## Dnajc14 – DnaJ homolog subfamily C member 14, Mus musculus

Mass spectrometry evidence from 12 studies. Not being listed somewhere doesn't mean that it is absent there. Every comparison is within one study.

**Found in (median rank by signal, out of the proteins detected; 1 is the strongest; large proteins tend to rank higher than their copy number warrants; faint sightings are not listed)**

  primary neurons — #3500 of 9200 (1 study)
  embryonic fibroblasts — #4400 of 7900 (2 studies, 4100 to 4700)
  Th17 cells — #3900 of 6000 (1 study)
  hepatoma cells — #4900 of 8600 (1 study)
  spinal cord macrophages — #5000 of 8400 (1 study)
  dorsal root ganglion — #5800 of 8800 (2 studies, 5400 to 6200)
  MIN6 cells — #5700 of 8300 (1 study)

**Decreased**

  primary B cells from mouse lymph nodes; activated vs naive: 2.6-fold (n=3)
  B cells purified from lymph nodes of adult C57BL/6 mice; anti-IgM + anti-CD40 (40 h) vs naive: quantified only in naive (n=3)
  B cells purified from lymph nodes of adult C57BL/6 mice; anti-IgM + IL-4 (40 h) vs naive: quantified only in naive (n=3)
  allograft tumors of mouse melanoma cells grown in C57BL/6 mice; Ndufs4 knockout vs non-targeting control: 1.5-fold (n=4)

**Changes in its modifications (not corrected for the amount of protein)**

  S97 phosphorylation (Q921R4): quiescent primary lung fibroblasts from mice, grown to confluence in culture; 32 °C vs 37 °C, both in 350 mOsm/l medium: 1.6-fold higher (n=2)